## Protein content of leaves from untreated Arabidopsis thaliana atg8a plants expressing ATG8a(S) [1-183 of 732]

Arabidopsis has nine ATG8 isoforms. ATG8 proteins are lipidated onto autophagosome membranes and help choose which cargo is degraded. This line is an atg8a mutant carrying a pATG8:ATG8a(S) construct that re-expresses ATG8a. Leaves of 4-week-old plants grown at 23 °C were sampled without heat treatment.

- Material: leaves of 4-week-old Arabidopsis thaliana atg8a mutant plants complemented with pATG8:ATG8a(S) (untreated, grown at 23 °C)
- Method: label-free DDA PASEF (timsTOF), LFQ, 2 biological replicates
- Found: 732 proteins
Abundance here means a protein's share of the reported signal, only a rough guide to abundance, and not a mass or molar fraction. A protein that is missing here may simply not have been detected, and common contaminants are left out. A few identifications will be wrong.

| Rank | Gene name | Protein | Share (ppm) | Found in |
| --- | --- | --- | --- | --- |
| 1 | rbcL | Ribulose bisphosphate carboxylase large chain | 59000 | 2/2 |
| 2 | LHCB1.3 | Chlorophyll a-b binding protein 1, chloroplastic | 40000 | 2/2 |
| 3 | RBCS-3B/RBCS-2B | Ribulose bisphosphate carboxylase small subunit 3B, chloroplastic | 37000 | 2/2 |
| 4 | PSBO1 | Oxygen-evolving enhancer protein 1-1, chloroplastic | 26000 | 2/2 |
| 5 | GAPB | Glyceraldehyde-3-phosphate dehydrogenase GAPB, chloroplastic | 24000 | 2/2 |
| 6 | psbC | Photosystem II CP43 reaction center protein | 22000 | 2/2 |
| 7 | RCA | Ribulose bisphosphate carboxylase/oxygenase activase, chloroplastic | 21000 | 2/2 |
| 8 | PSBQ1 | Oxygen-evolving enhancer protein 3-1, chloroplastic | 20000 | 2/2 |
| 9 | atpA | ATP synthase subunit alpha, chloroplastic | 18000 | 2/2 |
| 10 | LHCB5 | Chlorophyll a-b binding protein CP26, chloroplastic | 18000 | 2/2 |
| 11 | BCA2 | Beta carbonic anhydrase 2, chloroplastic | 17000 | 2/2 |
| 12 | atpB | ATP synthase subunit beta, chloroplastic | 17000 | 2/2 |
| 13 | AXX17_At1g16590 | Chlorophyll a-b binding protein, chloroplastic | 16000 | 2/2 |
| 14 | PSAL | Photosystem I reaction center subunit XI, chloroplastic | 16000 | 2/2 |
| 15 | psaB | Photosystem I P700 chlorophyll a apoprotein A2 | 16000 | 2/2 |
| 16 | psbD | Photosystem II D2 protein | 16000 | 2/2 |
| 17 | PSBQ2 | Oxygen-evolving enhancer protein 3-2, chloroplastic | 15000 | 2/2 |
| 18 | psbE | Cytochrome b559 subunit alpha | 15000 | 2/2 |
| 19 | psaD1 | Photosystem I reaction center subunit II-1, chloroplastic | 15000 | 2/2 |
| 20 | RBCS-1A | Ribulose bisphosphate carboxylase small subunit 1A, chloroplastic | 14000 | 2/2 |
| 21 | PSAN | Photosystem I reaction center subunit N, chloroplastic | 14000 | 2/2 |
| 22 | PGK1 | Phosphoglycerate kinase 1, chloroplastic | 13000 | 2/2 |
| 23 | LHCB4.1 | Chlorophyll a-b binding protein CP29.1, chloroplastic | 13000 | 2/2 |
| 24 | FBA2 | Fructose-bisphosphate aldolase 2, chloroplastic | 13000 | 2/2 |
| 25 | PSBP1 | Oxygen-evolving enhancer protein 2-1, chloroplastic | 13000 | 2/2 |
| 26 | PSAE1 | Photosystem I reaction center subunit IV A, chloroplastic | 11000 | 2/2 |
| 27 | LHCB4.2 | Chlorophyll a-b binding protein CP29.2, chloroplastic | 9900 | 2/2 |
| 28 | A2/A4/A3/… | Elongation factor 1-alpha 2 | 7400 | 2/2 |
| 29 | TGG1 | Myrosinase 1 | 7300 | 2/2 |
| 30 | TKL-1 | Transketolase-1, chloroplastic | 7200 | 2/2 |
| 31 | At1g13930 | Nodulin-related protein 2 | 6800 | 2/2 |
| 32 | PSBS | Photosystem II 22 kDa protein, chloroplastic | 6100 | 2/2 |
| 33 | FBA1 | Fructose-bisphosphate aldolase 1, chloroplastic | 5900 | 2/2 |
| 34 | psbH | Photosystem II reaction center protein H | 5800 | 2/2 |
| 35 | ESM1 | GDSL esterase/lipase ESM1 | 5700 | 2/2 |
| 36 | PSBO2 | Oxygen-evolving enhancer protein 1-2, chloroplastic | 5300 | 2/2 |
| 37 | BCA1 | Beta carbonic anhydrase 1, chloroplastic | 5300 | 2/2 |
| 38 | petA | Cytochrome f | 4900 | 2/2 |
| 39 | psbB | Photosystem II CP47 reaction center protein | 4700 | 2/2 |
| 40 | LHCA4 | Chlorophyll a-b binding protein 4, chloroplastic | 4700 | 2/2 |
| 41 | GAPC1 | Glyceraldehyde-3-phosphate dehydrogenase GAPC1, cytosolic | 4700 | 2/2 |
| 42 | psaA | Photosystem I P700 chlorophyll a apoprotein A1 | 4600 | 2/2 |
| 43 | KIN2 | Stress-induced protein KIN2 | 4600 | 2/2 |
| 44 | TUFA | Elongation factor Tu, chloroplastic | 4500 | 2/2 |
| 45 | GLO2/GLO1 | Glycolate oxidase 2 | 4500 | 2/2 |
| 46 | GLN2 | Glutamine synthetase, chloroplastic/mitochondrial | 4400 | 2/2 |
| 47 | CYP20-3 | Peptidyl-prolyl cis-trans isomerase CYP20-3, chloroplastic | 4000 | 2/2 |
| 48 | PSAG | Photosystem I reaction center subunit V, chloroplastic | 3800 | 2/2 |
| 49 | LHCA3 | Photosystem I chlorophyll a/b-binding protein 3-1, chloroplastic | 3700 | 2/2 |
| 50 | CPN20 | 20 kDa chaperonin, chloroplastic | 3700 | 2/2 |
| 51 | At3g55800 | Sedoheptulose-1,7-bisphosphatase, chloroplastic | 3600 | 2/2 |
| 52 | petB | Cytochrome b6 | 3500 | 2/2 |
| 53 | BAS1 | 2-Cys peroxiredoxin BAS1, chloroplastic | 3500 | 2/2 |
| 54 | LTP1 | Non-specific lipid-transfer protein 1 | 3300 | 2/2 |
| 55 | psbA | Photosystem II protein D1 | 3300 | 2/2 |
| 56 | At2g10940 | AAI domain-containing protein | 3300 | 2/2 |
| 57 | ATPC1 | ATP synthase gamma chain 1, chloroplastic | 3200 | 2/2 |
| 58 | RPL12C/RPL12A | Large ribosomal subunit protein bL12cx | 3200 | 2/2 |
| 59 | CPN60B1/CPN60B3 | Chaperonin 60 subunit beta 1, chloroplastic | 3200 | 2/2 |
| 60 | GDCST | Aminomethyltransferase, mitochondrial | 3100 | 2/2 |
| 61 | PDE334 | AT4g32260/F10M6_100 | 3000 | 2/2 |
| 62 | psaC | Photosystem I iron-sulfur center | 2900 | 2/2 |
| 63 | PSAF | Photosystem I reaction center subunit III, chloroplastic | 2900 | 2/2 |
| 64 | Lhb1B1 | Chlorophyll a-b binding protein, chloroplastic | 2800 | 2/2 |
| 65 | SHM1 | Serine hydroxymethyltransferase 1, mitochondrial | 2800 | 2/2 |
| 66 | At1g32060 | Phosphoribulokinase, chloroplastic | 2700 | 2/2 |
| 67 | LFNR1 | Ferredoxin--NADP reductase, leaf isozyme 1, chloroplastic | 2600 | 2/2 |
| 68 | RPS27AB/RPS27AC/UBQ3 | Ubiquitin-ribosomal protein eS31y fusion protein | 2500 | 2/2 |
| 69 | GAPA1 | Glyceraldehyde-3-phosphate dehydrogenase GAPA1, chloroplastic | 2500 | 2/2 |
| 70 | ACT8/ACT2 | Actin-8 | 2500 | 2/2 |
| 71 | PIP1-1 | Aquaporin PIP1-1 | 2400 | 2/2 |
| 72 | PORB/PORA | Protochlorophyllide reductase B, chloroplastic | 2400 | 2/2 |
| 73 | atpE | ATP synthase epsilon chain, chloroplastic | 2400 | 2/2 |
| 74 | CAS | Calcium sensing receptor, chloroplastic | 2300 | 2/2 |
| 75 | GDH3 | Glycine cleavage system H protein 3, mitochondrial | 2200 | 2/2 |
| 76 | MS1 | 5-methyltetrahydropteroyltriglutamate--homocysteine methyltransferase 1 | 2200 | 2/2 |
| 77 | RBG8 | Glycine-rich RNA-binding protein 8 | 2200 | 2/2 |
| 78 | HSP70-1/HSP70-2/HSP70-18 | Heat shock 70 kDa protein 1 | 2200 | 2/2 |
| 79 | PMDH2 | Malate dehydrogenase 2, peroxisomal | 2200 | 2/2 |
| 80 | F13I12.120 | Thylakoid soluble phosphoprotein | 2100 | 2/2 |
| 81 | GLU1 | Ferredoxin-dependent glutamate synthase 1, chloroplastic/mitochondrial | 2100 | 2/2 |
| 82 | HSP70-6 | Heat shock 70 kDa protein 6, chloroplastic | 2100 | 2/2 |
| 83 | PGLP1B/PGLP1A | Phosphoglycolate phosphatase 1B, chloroplastic | 2000 | 2/2 |
| 84 | CTIMC | Triosephosphate isomerase, cytosolic | 2000 | 2/2 |
| 85 | CP29B | RNA-binding protein CP29B, chloroplastic | 1900 | 2/2 |
| 86 | ATPD | ATP synthase subunit delta, chloroplastic | 1900 | 2/2 |
| 87 | atpF | ATP synthase subunit b, chloroplastic | 1900 | 2/2 |
| 88 | CPN60A1 | Chaperonin 60 subunit alpha 1, chloroplastic | 1900 | 2/2 |
| 89 | FBA5 | Fructose-bisphosphate aldolase 5, cytosolic | 1900 | 2/2 |
| 90 | COR15B | Protein COLD-REGULATED 15B, chloroplastic | 1900 | 2/2 |
| 91 | At4g23670 | Bet_v_1 domain-containing protein | 1800 | 2/2 |
| 92 | At1g21500 | AT1G21500 protein | 1800 | 2/2 |
| 93 | At1g03680 | Thioredoxin M1, chloroplastic | 1800 | 2/2 |
| 94 | PSAK | Photosystem I reaction center subunit psaK, chloroplastic | 1800 | 2/2 |
| 95 | At1g54780 | UPF0603 protein At1g54780, chloroplastic | 1700 | 2/2 |
| 96 | GLDP1 | Glycine dehydrogenase (decarboxylating) 1, mitochondrial | 1700 | 2/2 |
| 97 | PRXQ | Peroxiredoxin Q, chloroplastic | 1700 | 2/2 |
| 98 | HPR | Glycerate dehydrogenase HPR, peroxisomal | 1700 | 2/2 |
| 99 | LFNR2 | Ferredoxin--NADP reductase, leaf isozyme 2, chloroplastic | 1600 | 2/2 |
| 100 | PCAP1 | Plasma membrane-associated cation-binding protein 1 | 1600 | 2/2 |
| 101 | PATL1 | Patellin-1 | 1600 | 2/2 |
| 102 | RPS14A | Small ribosomal subunit protein uS11z | 1600 | 2/2 |
| 103 | MDH1/MDH2 | Malate dehydrogenase 1, cytoplasmic | 1600 | 2/2 |
| 104 | GER3 | Germin-like protein subfamily 3 member 3 | 1600 | 2/2 |
| 105 | CAT2 | Catalase-2 | 1600 | 2/2 |
| 106 | CP31A | 31 kDa ribonucleoprotein, chloroplastic | 1600 | 2/2 |
| 107 | AOR | NADPH-dependent alkenal/one oxidoreductase, chloroplastic | 1600 | 2/2 |
| 108 | CLPC1/CLPC2 | Chaperone protein ClpC1, chloroplastic | 1500 | 2/2 |
| 109 | PTAC16 | Protein PLASTID TRANSCRIPTIONALLY ACTIVE 16, chloroplastic | 1500 | 2/2 |
| 110 | GAPA2 | Glyceraldehyde-3-phosphate dehydrogenase GAPA2, chloroplastic | 1500 | 2/2 |
| 111 | COR15A | Protein COLD-REGULATED 15A, chloroplastic | 1500 | 2/2 |
| 112 | CURT1A | Protein CURVATURE THYLAKOID 1A, chloroplastic | 1500 | 2/2 |
| 113 | PIP2-7 | Aquaporin PIP2-7 | 1500 | 2/2 |
| 114 | CSP41B | Chloroplast stem-loop binding protein of 41 kDa b, chloroplastic | 1500 | 2/2 |
| 115 | SAHH1 | Adenosylhomocysteinase 1 | 1500 | 2/2 |
| 116 | OEP6 | At3g63160 | 1400 | 1/2 |
| 117 | At5g08690/At5g08670/At5g08680 | ATP synthase subunit beta-2, mitochondrial | 1400 | 2/2 |
| 118 | PSB27-1 | Photosystem II repair protein PSB27-H1, chloroplastic | 1400 | 2/2 |
| 119 | GGAT1 | Glutamate--glyoxylate aminotransferase 1 | 1400 | 2/2 |
| 120 | PORC | Protochlorophyllide reductase C, chloroplastic | 1400 | 2/2 |
| 121 | At5g22880/At2g28720 | Histone H2B.10 | 1300 | 2/2 |
| 122 | RBG7 | Glycine-rich RNA-binding protein 7 | 1300 | 2/2 |
| 123 | TUBA4/TUBA6/TUBA2 | Tubulin alpha-4 chain | 1300 | 2/2 |
| 124 | FTSH2 | ATP-dependent zinc metalloprotease FTSH 2, chloroplastic | 1300 | 2/2 |
| 125 | RPL6 | Large ribosomal subunit protein uL6c | 1300 | 2/2 |
| 126 | PSAH1/PSAH2 | Photosystem I reaction center subunit VI-1, chloroplastic | 1300 | 2/2 |
| 127 | At5g19510 | Elongation factor 1-beta 2 | 1300 | 2/2 |
| 128 | GSA2 | Glutamate-1-semialdehyde 2,1-aminomutase 2, chloroplastic | 1300 | 2/2 |
| 129 | PSB33 | Rieske (2Fe-2S) domain-containing protein | 1200 | 2/2 |
| 130 | At3g15360 | Thioredoxin M4, chloroplastic | 1200 | 2/2 |
| 131 | NDK1 | Nucleoside diphosphate kinase 1 | 1200 | 2/2 |
| 132 | RPL12B/RPL12C/RPL12A | Large ribosomal subunit protein uL11y | 1200 | 2/2 |
| 133 | VHA-A | V-type proton ATPase catalytic subunit A | 1200 | 2/2 |
| 134 | FTSH5 | ATP-dependent zinc metalloprotease FTSH 5, chloroplastic | 1200 | 2/2 |
| 135 | RPS20 | Small ribosomal subunit protein bS20c | 1100 | 2/2 |
| 136 | PRXIIE | Peroxiredoxin-2E, chloroplastic | 1100 | 2/2 |
| 137 | RPL15 | Large ribosomal subunit protein uL15c | 1100 | 2/2 |
| 138 | PSRP2 | Small ribosomal subunit protein cS22 | 1100 | 2/2 |
| 139 | At1g56190 | Phosphoglycerate kinase 2, chloroplastic | 1100 | 2/2 |
| 140 | CCH | Copper transport protein CCH | 1100 | 2/2 |
| 141 | PSAE2 | Photosystem I reaction center subunit IV B, chloroplastic | 1100 | 2/2 |
| 142 | rps3 | Small ribosomal subunit protein uS3c | 1100 | 2/2 |
| 143 | FBA8 | Fructose-bisphosphate aldolase 8, cytosolic | 1100 | 2/2 |
| 144 | RPP0B/RPP0C/RPP0A | Large ribosomal subunit protein uL10y | 1000 | 2/2 |
| 145 | petC | Cytochrome b6-f complex iron-sulfur subunit, chloroplastic | 1000 | 2/2 |
| 146 | RPL3A | Large ribosomal subunit protein uL3c | 1000 | 2/2 |
| 147 | CP12-1 | Calvin cycle protein CP12-1, chloroplastic | 1000 | 2/2 |
| 148 | At4g02530 | Thylakoid lumenal 16.5 kDa protein, chloroplastic | 1000 | 2/2 |
| 149 | RPS20A | Small ribosomal subunit protein uS10z/uS10x | 1000 | 2/2 |
| 150 | rps5 | Small ribosomal subunit protein uS5c | 1000 | 2/2 |
| 151 | At1g53240/At3g15020 | Malate dehydrogenase 1, mitochondrial | 990 | 2/2 |
| 152 | ALDH11A3 | NADP-dependent glyceraldehyde-3-phosphate dehydrogenase | 980 | 2/2 |
| 153 | TRXM2 | Thioredoxin M2, chloroplastic | 980 | 2/2 |
| 154 | rps7-A | Small ribosomal subunit protein uS7cz/uS7cy | 980 | 2/2 |
| 155 | At5g27670 | Probable histone H2A.5 | 970 | 2/2 |
| 156 | RPS26C/RPS26A/RPS26B | Small ribosomal subunit protein eS26x | 960 | 2/2 |
| 157 | RPL7B/RPL7C | Large ribosomal subunit protein uL30y | 960 | 2/2 |
| 158 | RPL23AB/RPL23AA | Large ribosomal subunit protein uL23y | 950 | 2/2 |
| 159 | THF1 | Protein THYLAKOID FORMATION 1, chloroplastic | 950 | 2/2 |
| 160 | RPL11A/RPL11B | Large ribosomal subunit protein uL5z | 950 | 2/2 |
| 161 | RPL14B | Large ribosomal subunit protein eL14y | 930 | 2/2 |
| 162 | GSTF10 | Glutathione S-transferase F10 | 930 | 2/2 |
| 163 | LPD1 | Dihydrolipoyl dehydrogenase 1, mitochondrial | 930 | 2/2 |
| 164 | THI1 | Thiamine thiazole synthase, chloroplastic | 920 | 2/2 |
| 165 | GLYK | D-glycerate 3-kinase, chloroplastic | 900 | 2/2 |
| 166 | RPL27 | Large ribosomal subunit protein bL27c | 890 | 2/2 |
| 167 | DTC | Mitochondrial dicarboxylate/tricarboxylate transporter DTC | 890 | 2/2 |
| 168 | OASB | Cysteine synthase, chloroplastic/chromoplastic | 890 | 2/2 |
| 169 | RPL19A | Large ribosomal subunit protein eL19x | 880 | 2/2 |
| 170 | At1g09310 | T31J12.3 protein | 880 | 2/2 |
| 171 | RPS6A | Small ribosomal subunit protein eS6z | 880 | 2/2 |
| 172 | RPL26A | Large ribosomal subunit protein uL24z | 880 | 2/2 |
| 173 | ARF2-B | ADP-ribosylation factor 2-B | 880 | 2/2 |
| 174 | RPS1 | Small ribosomal subunit protein bS1c | 860 | 2/2 |
| 175 | RPL1 | Large ribosomal subunit protein uL1c | 840 | 2/2 |
| 176 | APS1 | Glucose-1-phosphate adenylyltransferase small subunit, chloroplastic | 840 | 2/2 |
| 177 | TL29 | Thylakoid lumenal 29 kDa protein, chloroplastic | 830 | 2/2 |
| 178 | RPL5 | Large ribosomal subunit protein uL5c | 830 | 2/2 |
| 179 | RRF | Ribosome-recycling factor, chloroplastic | 830 | 2/2 |
| 180 | AVP1 | Pyrophosphate-energized vacuolar membrane proton pump 1 | 830 | 2/2 |
| 181 | RPS15D | Small ribosomal subunit protein uS19x | 820 | 2/2 |
| 182 | NIT1 | Nitrilase 1 | 810 | 2/2 |
| 183 | RPSaA | Small ribosomal subunit protein uS2z | 790 | 2/2 |

As expected for a green leaf, photosynthetic proteins dominate: Rubisco, light-harvesting complex proteins, photosystem I and II subunits and the chloroplast ATP synthase. Glucosinolate-associated myrosinase TGG1 and ESM1 are also prominent.